# Vitis vinifera VIT_12s0028g02220, UBC core domain-containing protein [F6H4Z9]

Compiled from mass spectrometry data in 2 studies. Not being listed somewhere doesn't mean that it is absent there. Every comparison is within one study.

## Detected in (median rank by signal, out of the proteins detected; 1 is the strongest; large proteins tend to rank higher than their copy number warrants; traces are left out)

  berry mesocarp  rank 680 of 1400 (1 study)
  leaf petiole (Vitis vinifera with Grapevine red blotch virus)  rank 1600 of 4000 (1 study)
  leaf (Vitis vinifera with Grapevine red blotch virus)  rank 1500 of 3000 (1 study)
  leaf petiole  rank 1800 of 3900 (1 study)
  leaf  rank 1700 of 2900 (1 study)

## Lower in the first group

  veraison vs pre-veraison [berry mesocarp of Niagara Rosada grapevine]: 1.6x (n=3)
  post-veraison vs pre-veraison [berry mesocarp of Niagara Rosada grapevine]: 1.8x (n=3)